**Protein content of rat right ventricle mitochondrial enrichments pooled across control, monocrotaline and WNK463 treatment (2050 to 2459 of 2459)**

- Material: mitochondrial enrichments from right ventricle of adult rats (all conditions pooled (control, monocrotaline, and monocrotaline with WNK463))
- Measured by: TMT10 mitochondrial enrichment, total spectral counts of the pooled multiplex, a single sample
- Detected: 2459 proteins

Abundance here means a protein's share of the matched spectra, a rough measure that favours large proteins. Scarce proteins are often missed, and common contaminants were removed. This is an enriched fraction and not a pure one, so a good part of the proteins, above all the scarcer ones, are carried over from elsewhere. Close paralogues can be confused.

rank	gene	protein	share (ppm)
2050	Akr1c9	3-alpha-hydroxysteroid dehydrogenase	83
2051	Hnrnpl	Heterogeneous nuclear ribonucleoprotein L	83
2052	Arhgap18	Rho GTPase activating protein 18 (Predicted), isoform CRA_a	83
2053	Washc5	WASH complex subunit 5	83
2054	Rbpms	RNA-binding protein with multiple splicing	83
2055	Gns	N-acetylglucosamine-6-sulfatase	83
2056	Mtif2	Mitochondrial translational initiation factor 2	83
2057	Mfn2	Mitofusin-2	83
2058	Psmc6	Proteasome 26S subunit, ATPase 6	83
2059	Cttnbp2nl	CTTNBP2 N-terminal like (Predicted), isoform CRA_a	83
2060	Atp13a1	Cation-transporting ATPase	83
2061	Nudt16	Nudix (Nucleoside diphosphate linked moiety X)-type motif 16 (Predicted), isoform CRA_a	83
2062	Ccdc127	Coiled-coil domain-containing protein 127	83
2063	Slc27a4	Solute carrier family 27 (Fatty acid transporter), member 4	83
2064	Serpine2	Glia-derived nexin	83
2065	Tmx4	Thioredoxin domain containing 13	83
2066	Gart	Trifunctional purine biosynthetic protein adenosine-3	83
2067	Parl	Presenilin-associated rhomboid-like protein, mitochondrial	83
2068	Itsn2	Intersectin 2	83
2069	Snx9	Sorting nexin	83
2070	Erbin	Erbb2-interacting protein	83
2071	Gnpda1	Glucosamine-6-phosphate isomerase	83
2072	Ass1	Argininosuccinate synthase	83
2073	Csde1	Cold shock domain-containing protein E1	83
2074	Ank2	Ankyrin 2	83
2075	Ppp5c	Serine/threonine-protein phosphatase 5	83
2076	Tmsb10	Thymosin beta-10	83
2077	Homer3	Homer protein homolog 3	83
2078	Tmem33	Transmembrane protein 33	83
2079	Htatip2	HIV-1 Tat interactive protein 2	83
2080	NEWGENE_621351	Collagen, type I, alpha 2	83
2081	Rnh1	Ribonuclease inhibitor	83
2082	Magt1	Magnesium transporter protein 1	83
2083	Esam	Endothelial cell-selective adhesion molecule	83
2084	Scamp1	Secretory carrier-associated membrane protein 1	83
2085	Vps26a	Vacuolar protein sorting-associated protein 26A	83
2086	Man2a2	Alpha-mannosidase	83
2087	Huwe1	E3 ubiquitin-protein ligase HUWE1	83
2088	Llgl2	LLGL scribble cell polarity complex component 2	83
2089	Fxn	Frataxin, mitochondrial	83
2090	Acot3	Acyl-CoA thioesterase 3	83
2091	Dbn1	Drebrin	83
2092	Fmr1	Fragile X messenger ribonucleoprotein 1	83
2093	Snx12	Sorting nexin 12	83
2094	Fxr1	RNA-binding protein FXR1	83
2095	Eif4a1	Eukaryotic translation initiation factor 4A1	83
2096	Epn2	Epsin-2	83
2097	Ggt5	Glutathione hydrolase 5 proenzyme	83
2098	Plcb4	1-phosphatidylinositol 4,5-bisphosphate phosphodiesterase beta-4	83
2099	Gnpat	Dihydroxyacetone phosphate acyltransferase	83
2100	Khdrbs1	KH domain-containing, RNA-binding, signal transduction-associated protein 1	83
2101	Zc3hav1	Zinc finger CCCH-type antiviral protein 1	83
2102	Sfxn5	Sideroflexin-5	83
2103	Dnajb11	DnaJ homolog subfamily B member 11	83
2104	Ncln	BOS complex subunit NCLN	83
2105	Specc1	Sperm antigen with calponin homology and coiled-coil domains 1	83
2106	Synpo	Synaptopodin	83
2107	Oxsr1	Oxidative stress-responsive kinase 1	83
2108	Mrps16	Mitochondrial ribosomal protein S16	83
2109	Dtna	Dystrobrevin	83
2110	Acyp1	Acylphosphatase	83
2111	Mrpl4	Mitochondrial ribosomal protein L4	83
2112	Mrps11	Mitochondrial ribosomal protein S11	83
2113	D3ZZ08	Ig-like domain-containing protein	83
2114	Fcho2	F-BAR domain only protein 2	83
2115	Mrpl30	Large ribosomal subunit protein uL30m	83
2116	Atpaf1	ATP synthase mitochondrial F1 complex assembly factor 1	83
2117	Pfdn1	Prefoldin 1 (Predicted)	83
2118	Ogn	Osteoglycin	83
2119	Ccdc124	Coiled-coil domain-containing 124	83
2120	Ngp	Neutrophilic granule protein	83
2121	Esd	S-formylglutathione hydrolase	83
2122	Hsd17b12	Very-long-chain 3-oxoacyl-CoA reductase	83
2123	Cse1l	Chromosome segregation 1-like	83
2124	Erlec1	Endoplasmic reticulum lectin 1	83
2125	Ddx6	DEAD-box helicase 6	83
2126	Postn	Periostin	83
2127	Washc1	WASH complex subunit 1	83
2128	Slc25a32	Slc25a32 protein	83
2129	Tomm40l	Mitochondrial import receptor subunit TOM40B	83
2130	Tmem214	Transmembrane protein 214	83
2131	Vamp5	Vesicle-associated membrane protein 5	83
2132	Emc7	ER membrane protein complex subunit 7	83
2133	Mrpl34	Mitochondrial ribosomal protein L34	62
2134	LOC100911295	High-mobility group nucleosome binding domain 1	62
2135	Emc3	ER membrane protein complex subunit 3	62
2136	Mrc2	C-type mannose receptor 2	62
2137	Ciapin1	Anamorsin	62
2138	Mrpl46	Large ribosomal subunit protein mL46	62
2139	Sgcg	Sarcoglycan, gamma	62
2140	Mrrf	Ribosome-recycling factor, mitochondrial	62
2141	Brox	BRO1 domain-containing protein BROX	62
2142	Tor1aip1	Torsin-1A-interacting protein 1	62
2143	Pycr3	Pyrroline-5-carboxylate reductase 3	62
2144	Lars	Leucyl-tRNA synthetase	62
2145	Saa4	Serum amyloid A protein	62
2146	Hnrnpa1	Heterogeneous nuclear ribonucleoprotein A1	62
2147	Fkbp1a	Peptidyl-prolyl cis-trans isomerase FKBP1A	62
2148	Nudt9	ADP-ribose pyrophosphatase, mitochondrial	62
2149	Vps25	Vacuolar protein-sorting-associated protein 25	62
2150	Atp1b3	Sodium/potassium-transporting ATPase subunit beta-3	62
2151	Stx6	Syntaxin-6	62
2152	Cd38	ADP-ribosyl cyclase/cyclic ADP-ribose hydrolase 1	62
2153	Gpc4	Glypican 4	62
2154	Mrpl24	Large ribosomal subunit protein uL24m	62
2155	Cacybp	Calcyclin-binding protein	62
2156	Atp6v1d	ATPase H+-transporting V1 subunit D	62
2157	Yipf3	Protein YIPF3	62
2158	Scn4b	Sodium channel regulatory subunit beta-4	62
2159	Serpinf1	Alpha-2 antiplasmin	62
2160	Hmga1	High mobility group protein HMG-I/HMG-Y	62
2161	Retsat	All-trans-retinol 13,14-reductase	62
2162	Sdf4	45 kDa calcium-binding protein	62
2163	Fbxo6	F-box only protein 6	62
2164	Mt-nd4	NADH-ubiquinone oxidoreductase chain 4	62
2165	Tfg	TRK-fused gene protein	62
2166	Cd68	Cd68 molecule	62
2167	Ctsf	Cathepsin F	62
2168	Clptm1	CLPTM1 regulator of GABA type A receptor forward-trafficking	62
2169	Adsl	Adenylosuccinate lyase	62
2170	Cnot3	CCR4-NOT transcription complex, subunit 3	62
2171	Myct1	Myc target 1	62
2172	RGD1309104	Similar to RIKEN cDNA 1700025G04 gene	62
2173	Aldh1l2	10-formyltetrahydrofolate dehydrogenase	62
2174	Bola3	BolA family member 3	62
2175	Cog2	Component of oligomeric golgi complex 2	62
2176	Jph1	Junctophilin	62
2177	Gpx8	Glutathione peroxidase	62
2178	Mrpl51	Mitochondrial ribosomal protein L51	62
2179	Phpt1	Phosphohistidine phosphatase 1	62
2180	Uqcc3	Ubiquinol-cytochrome-c reductase complex assembly factor 3	62
2181	Pet100	PET100 cytochrome c oxidase chaperone	62
2182	Spcs3	Signal peptidase complex subunit 3	62
2183	Msr1	Macrophage scavenger receptor 1	62
2184	Sept5	Septin 5	62
2185	D3ZBB2	Ig-like domain-containing protein	62
2186	Ndrg4	NDRG family member 4	62
2187	Sh3bgrl3	SH3 domain-binding glutamic acid-rich-like protein 3	62
2188	Appl1	Adaptor protein, phosphotyrosine-interacting with PH domain and leucine zipper 1	62
2189	Gatc	Glutamyl-tRNA(Gln) amidotransferase subunit C, mitochondrial	62
2190	Dhrs7	Dehydrogenase/reductase 7	62
2191	Tubg1	Tubulin gamma-1 chain	62
2192	Ctsb	Cathepsin B	62
2193	Pik3c3	Phosphatidylinositol 3-kinase catalytic subunit type 3	62
2194	O55006	Protein RoBo-1	62
2195	Phgdh	D-3-phosphoglycerate dehydrogenase	62
2196	LOC683897	Similar to Protein C6orf203	62
2197	Adcy5	Adenylate cyclase type 5	62
2198	Serpinf2	Serpin family F member 2	62
2199	F1LXY6	Ig-like domain-containing protein	62
2200	Fry	FRY microtubule-binding protein	62
2201	Arpin	Actin-related protein 2/3 complex inhibitor	62
2202	Etfrf1	Electron transfer flavoprotein regulatory factor 1	62
2203	Daam1	Dishevelled associated activator of morphogenesis 1 (Predicted)	62
2204	Srsf7	RCG61762, isoform CRA_d	62
2205	Msrb3	Peptide-methionine (R)-S-oxide reductase	62
2206	Myo6	Myosin VI	62
2207	Bub3	BUB3 mitotic checkpoint protein	62
2208	Isca2	Iron-sulfur cluster assembly 2	62
2209	Ntpcr	Nucleoside-triphosphatase, cancer-related	62
2210	Otub1	Ubiquitin thioesterase OTUB1	62
2211	C4bpb	C4b-binding protein beta chain	62
2212	Czib	CXXC motif containing zinc binding protein	62
2213	Eif4e	Eukaryotic translation initiation factor 4E	62
2214	Gnai3	Guanine nucleotide-binding protein G(i) subunit alpha-3	62
2215	Sptbn2	Spectrin beta chain, non-erythrocytic 2	62
2216	Ddx3	DEAD (Asp-Glu-Ala-Asp) box polypeptide 3	62
2217	Tpm2	Tropomyosin beta chain	62
2218	Mt-nd2	NADH-ubiquinone oxidoreductase chain 2	62
2219	Nppb	Natriuretic peptides B	62
2220	Araf	Serine/threonine-protein kinase A-Raf	62
2221	Cst3	Cystatin-C	62
2222	Snrpb	Small nuclear ribonucleoprotein-associated protein B	62
2223	Ptpn1	Tyrosine-protein phosphatase non-receptor type 1	62
2224	Comt	Catechol O-methyltransferase	62
2225	ifitm3	Interferon-induced transmembrane protein 3	62
2226	Csk	Tyrosine-protein kinase CSK	62
2227	Rpl37a	Large ribosomal subunit protein eL43	62
2228	Plpp3	Phospholipid phosphatase 3	62
2229	Ctbs	Di-N-acetylchitobiase	62
2230	Mgat1	Alpha-1,3-mannosyl-glycoprotein 2-beta-N-acetylglucosaminyltransferase	62
2231	Gimap4	GIMAP4	62
2232	Tsc22d4	TSC22 domain family protein 4	62
2233	Stt3b	RCG25591, isoform CRA_a	62
2234	Gykl1	Glucokinase activity, related sequence 1 (Predicted)	62
2235	Myl1	Myosin light chain 1/3, skeletal muscle isoform	62
2236	P3h1	Prolyl 3-hydroxylase 1	62
2237	Arl6ip5	PRA1 family protein 3	62
2238	Mrps24	Mitochondrial ribosomal protein S24	62
2239	Fam120b	Family with sequence similarity 120B	62
2240	Adipoq	Adiponectin, C1Q and collagen domain-containing	62
2241	Card19	Caspase recruitment domain-containing protein 19	62
2242	Smim8	Small integral membrane protein 8	62
2243	Grb14	Growth factor receptor-bound protein 14	62
2244	Ilf3	Interleukin enhancer-binding factor 3	62
2245	Cfi	Complement factor I	62
2246	Vps4a	Vacuolar protein sorting-associated protein 4A	62
2247	Rcn3	Reticulocalbin-3	62
2248	Rps21	Small ribosomal subunit protein eS21	62
2249	A0A0G2JUY4	Ig-like domain-containing protein	62
2250	Rp2	RP2 activator of ARL3 GTPase	62
2251	Psmc5	26S proteasome regulatory subunit 8	62
2252	Arf4	ADP-ribosylation factor 4	62
2253	Ddah1	N(G),N(G)-dimethylarginine dimethylaminohydrolase 1	62
2254	Ifi47	Interferon gamma-inducible protein 47	62
2255	Abcd1	ATP-binding cassette sub-family D member 1	62
2256	Pdcd10	Programmed cell death protein 10	62
2257	Stx8	Syntaxin-8	62
2258	Nt5dc3	5'-nucleotidase domain-containing 3	62
2259	Gpx7	Glutathione peroxidase	62
2260	Tamm41	Phosphatidate cytidylyltransferase, mitochondrial	62
2261	Cops6	COP9 (Constitutive photomorphogenic) homolog, subunit 6 (Arabidopsis thaliana) (Predicted), isoform CRA_a	62
2262	Dhx29	ATP-dependent RNA helicase DHX29	62
2263	Pym1	PYM homolog 1, exon junction complex-associated factor	62
2264	Susd2	Sushi domain containing 2 (Predicted), isoform CRA_a	62
2265	Nudt8	Nudix hydrolase 8	62
2266	Metap1	Methionine aminopeptidase	62
2267	Mrpl48	Mitochondrial ribosomal protein L48	62
2268	Cd177	CD177 molecule	62
2269	Emilin1	Elastin microfibril interfacer 1	62
2270	B0BNC9	Quinone oxidoreductase-like protein 2	62
2271	Plxna1	Plexin A1	62
2272	Tsc22d1	TSC22 domain family protein 1	62
2273	Borcs8	BLOC-1-related complex subunit 8	62
2274	Rasip1	Ras interacting protein 1 (Predicted), isoform CRA_a	62
2275	Plxdc2	Plexin domain containing 2 (Predicted)	62
2276	Ggcx	Gamma-glutamyl carboxylase	62
2277	Pgm3	Phosphoacetylglucosamine mutase	62
2278	Cul4a	Cullin 4A	62
2279	Nceh1	Neutral cholesterol ester hydrolase 1	62
2280	Ubl4a	Ubiquitin-like protein 4A	62
2281	Vps11	Vacuolar protein sorting-associated protein 11 homolog	62
2282	Ppox	Protoporphyrinogen oxidase	62
2283	Scrib	Scribble planar cell polarity protein	62
2284	Mrpl10	Large ribosomal subunit protein uL10m	62
2285	Bin1	Myc box-dependent-interacting protein 1	62
2286	Slc12a2	Solute carrier family 12 member 2	62
2287	Fut8	Alpha-(1,6)-fucosyltransferase	62
2288	Ccdc6	Coiled-coil domain-containing 6	62
2289	Ighv3-72l1	Ig-like domain-containing protein	62
2290	Smim12	Small integral membrane protein 12	62
2291	Cert1	Collagen type IV alpha 3 binding protein	62
2292	Mmrn2	Multimerin 2	62
2293	Hnrnpul2	Heterogeneous nuclear ribonucleoprotein U-like 2	62
2294	Srsf1	RCG34610, isoform CRA_c	62
2295	Frrs1	Ferric-chelate reductase 1	62
2296	Slc25a26	Solute carrier family 25 member 26	62
2297	Tapt1	Transmembrane anterior posterior transformation 1	62
2298	Slirp	RCG20695, isoform CRA_b	62
2299	Mdp1	Magnesium-dependent phosphatase 1	62
2300	Chordc1	Cysteine and histidine-rich domain-containing protein 1	62
2301	Agrn	Agrin	62
2302	Dctn3	Dynactin subunit 3	62
2303	Fndc3b	Fibronectin type III domain-containing 3B	62
2304	Aamdc	Adipogenesis-associated, Mth938 domain-containing	62
2305	Dip2c	Disco-interacting protein 2 homolog C	62
2306	Cdc42ep4	CDC42 effector protein (Rho GTPase binding) 4 (Predicted), isoform CRA_a	62
2307	Sugt1	Protein SGT1 homolog	62
2308	Entpd5	Ectonucleoside triphosphate diphosphohydrolase 5	62
2309	Tars1	Threonine--tRNA ligase 1, cytoplasmic	62
2310	Fmnl3	Formin-like 3	62
2311	Rasa3	Ras GTPase-activating protein 3	62
2312	Usp15	Ubiquitin carboxyl-terminal hydrolase 15	62
2313	Akr7a2	Aflatoxin B1 aldehyde reductase member 2	62
2314	Ddi2	DNA damage-inducible 1 homolog 2	62
2315	Gigyf2	Uncharacterized protein	62
2316	Abcf2	ATP-binding cassette subfamily F member 2	62
2317	A2m	Alpha-2-macroglobulin	62
2318	Gstm1	Glutathione S-transferase Mu 1	62
2319	Stxbp2	Syntaxin binding protein 2, isoform CRA_b	62
2320	Fgr	Tyrosine-protein kinase Fgr	62
2321	Aup1	Lipid droplet-regulating VLDL assembly factor AUP1	62
2322	Hsph1	Heat shock protein 105 kDa	62
2323	Hars	Dead end homolog 1 (Zebrafish)	62
2324	Idh1	Isocitrate dehydrogenase [NADP] cytoplasmic	62
2325	Cnn2	Calponin	62
2326	Lmnb2	Lamin B2	62
2327	Prkag2	Protein kinase AMP-activated non-catalytic subunit gamma 2	62
2328	H1-1	Histone H1.1	62
2329	Septin6	Septin	62
2330	Gnaq	Guanine nucleotide-binding protein G(q) subunit alpha	62
2331	Myh14	Myosin heavy chain 14	62
2332	Hydin	Hydin, axonemal central pair apparatus protein	62
2333	Pxn	Paxillin	62
2334	Cnnm4	Metal transporter CNNM4	62
2335	Slc44a1	CDW92 antigen, isoform CRA_b	62
2336	Blmh	Bleomycin hydrolase	62
2337	Ccz1b	CCZ1 homolog B, vacuolar protein-trafficking and biogenesis-associated	62
2338	Gatm	Glycine amidinotransferase, mitochondrial	62
2339	Steap3	Metalloreductase STEAP3	62
2340	Bckdk	Branched-chain alpha-ketoacid dehydrogenase kinase	62
2341	Csnk1g2	Casein kinase I isoform gamma-2	62
2342	Smap2	Smap2 protein	62
2343	Tom1l2	Target of myb1-like 2 membrane-trafficking protein	62
2344	Nemf	NFACT-R_1 domain-containing protein	62
2345	A0A0G2K7P6	IGv domain-containing protein	62
2346	Mark2	Serine/threonine-protein kinase MARK2	62
2347	Spag9	Sperm-associated antigen 9	62
2348	Akap9	A-kinase-anchoring protein 9	62
2349	Acap2	Arf-GAP with coiled-coil, ANK repeat and PH domain-containing protein 2	62
2350	Ppp1r12c	Protein phosphatase 1 regulatory subunit	62
2351	Galns	N-acetylgalactosamine-6-sulfatase	62
2352	Rab22a	RAB22A, member RAS oncogene family	62
2353	Dock7	Dedicator of cytokinesis 7	62
2354	Fam126a	Family with sequence similarity 126, member A	62
2355	Hmbs	Porphobilinogen deaminase	62
2356	Arhgef2	Rho guanine nucleotide exchange factor 2	62
2357	Map2k4	Mitogen-activated protein kinase kinase 4	62
2358	Mat2a	S-adenosylmethionine synthase	62
2359	Inppl1	Phosphatidylinositol 3,4,5-trisphosphate 5-phosphatase 2	62
2360	Tmco1	Calcium load-activated calcium channel	62
2361	Fen1	Flap endonuclease 1	62
2362	Strap	Serine-threonine kinase receptor-associated protein	62
2363	Psmd12	Proteasome (Prosome, macropain) 26S subunit, non-ATPase, 12	62
2364	Vps35l	VPS35 endosomal protein-sorting factor-like	62
2365	Tom1	Target of myb1 homolog (Chicken)	62
2366	Mpp7	MAGUK p55 subfamily member 7	62
2367	Scfd2	Sec1 family domain-containing 2	62
2368	Pyurf	Protein preY, mitochondrial	62
2369	Fus	FUS RNA-binding protein	62
2370	Dmac2	Distal membrane-arm assembly complex protein 2	62
2371	Slc25a29	Mitochondrial basic amino acids transporter	62
2372	Usp10	Ubiquitin carboxyl-terminal hydrolase 10	62
2373	Atp6v1c1	V-type proton ATPase subunit C 1	62
2374	Rbm39	RNA-binding motif protein 39	62
2375	Poglut3	Protein O-glucosyltransferase 3	62
2376	Paf1	RNA polymerase II-associated factor 1 homolog	62
2377	Gmps	GMP synthase [glutamine-hydrolyzing]	62
2378	Rpusd4	Pseudouridylate synthase RPUSD4, mitochondrial	62
2379	Nudt21	Cleavage and polyadenylation specificity factor subunit 5	62
2380	Tkfc	Triokinase/FMN cyclase	62
2381	Mrpl44	Mitochondrial ribosomal protein L44	62
2382	Edc4	Enhancer of mRNA-decapping protein 4	62
2383	Mief1	Mitochondrial dynamics protein MID51	62
2384	Fstl1	Follistatin-related protein 1	62
2385	Tmed2	Transmembrane emp24 domain-containing protein 2	62
2386	Abcc9	ATP-binding cassette sub-family C member 9	62
2387	Dctn4	Dynactin subunit 4	62
2388	Pex3	Peroxisomal biogenesis factor 3	62
2389	Vamp7	Vesicle-associated membrane protein 7	62
2390	Cd93	Complement component C1q receptor	62
2391	LOC100912604	Spermidine synthase	62
2392	Xpnpep2	Xaa-Pro aminopeptidase 2	62
2393	Hacl1	2-hydroxyacyl-CoA lyase 1	62
2394	Abcc1	Multidrug resistance-associated protein 1	62
2395	Vcpip1	Deubiquitinating protein VCPIP1	62
2396	Cryl1	Lambda-crystallin homolog	62
2397	Xpo1	Exportin-1	62
2398	Dynll2	Dynein light chain 2, cytoplasmic	62
2399	Fgfr1op2	FGFR1 oncogene partner 2 homolog	62
2400	Naa35	N-alpha-acetyltransferase 35, NatC auxiliary subunit	62
2401	Abhd12	Lysophosphatidylserine lipase ABHD12	62
2402	Eif3d	Eukaryotic translation initiation factor 3 subunit D	62
2403	Nup93	Nuclear pore complex protein Nup93	62
2404	Git2	ARF GTPase-activating protein GIT2	62
2405	Naga	Alpha-N-acetylgalactosaminidase	62
2406	Ttc1	Tetratricopeptide repeat domain 1	62
2407	Lxn	Latexin	62
2408	Cog7	Conserved oligomeric Golgi complex subunit 7	62
2409	Mrpl47	Mitochondrial ribosomal protein L47	62
2410	Lamc2	Laminin subunit gamma 2	62
2411	U2af2	U2 snRNP auxiliary factor large subunit	62
2412	Gatb	Glutamyl-tRNA(Gln) amidotransferase subunit B, mitochondrial	62
2413	Gpld1	Phosphatidylinositol-glycan-specific phospholipase D	62
2414	Lgals5	Galectin-5	62
2415	Rftn1	Raftlin lipid raft linker 1	62
2416	Adpgk	ADP-dependent glucokinase	62
2417	Strn	Striatin	62
2418	Prpf8	Pre-mRNA processing factor 8, isoform CRA_a	62
2419	Arl3	ADP-ribosylation factor-like protein 3	62
2420	Pgm2	Pgm2 protein	62
2421	Sema3c	Semaphorin 3C	62
2422	Cdh11	Cadherin 11	62
2423	Ddx21	Nucleolar RNA helicase 2	62
2424	Evl	Ena/VASP-like protein	62
2425	Lyz1	Lysozyme C-1	62
2426	Apol11a	Uncharacterized protein	62
2427	Cobll1	Cordon-bleu WH2 repeat protein-like 1	62
2428	Dsg2	Desmoglein 2	62
2429	Farp1	FERM, ARHGEF and pleckstrin domain-containing protein 1	62
2430	Antxr2	Anthrax toxin receptor	62
2431	Msra	Mitochondrial peptide methionine sulfoxide reductase	62
2432	Prkca	Protein kinase C alpha type	62
2433	Tbc1d9b	Similar to TBC1 domain family, member 8	62
2434	Atp9a	Phospholipid-transporting ATPase	62
2435	M0RDY2	Uncharacterized protein	62
2436	Thbd	Thrombomodulin	62
2437	Sort1	Sortilin	62
2438	LOC103690005	RCG53953, isoform CRA_a	62
2439	Stat6	Signal transducer and activator of transcription	62
2440	Adam10	Disintegrin and metalloproteinase domain-containing protein 10	62
2441	Rabggta	Geranylgeranyl transferase type-2 subunit alpha	62
2442	Ptgr1	Prostaglandin reductase 1	62
2443	Stim1	Stromal interaction molecule 1	62
2444	Prkab1	5'-AMP-activated protein kinase subunit beta-1	62
2445	Atp7a	Copper-transporting ATPase 1	62
2446	Dnaja1	DnaJ homolog subfamily A member 1	62
2447	Ppp1ca	Serine/threonine-protein phosphatase PP1-alpha catalytic subunit	62
2448	St3gal6	Type 2 lactosamine alpha-2,3-sialyltransferase	62
2449	Fgf1	Fibroblast growth factor 1	62
2450	Ucp3	Putative mitochondrial transporter UCP3	62
2451	Clcn7	H(+)/Cl(-) exchange transporter 7	62
2452	Akt2	RAC-beta serine/threonine-protein kinase	62
2453	Blvra	Biliverdin reductase A	62
2454	Sec11a	Signal peptidase complex catalytic subunit SEC11A	62
2455	Slc25a1	Tricarboxylate transport protein, mitochondrial	62
2456	Gstt2	Glutathione S-transferase theta-2	62
2457	Parp1	Poly [ADP-ribose] polymerase 1	62
2458	Exoc7	Exocyst complex component 7	62
2459	Ccn2	CCN family member 2	62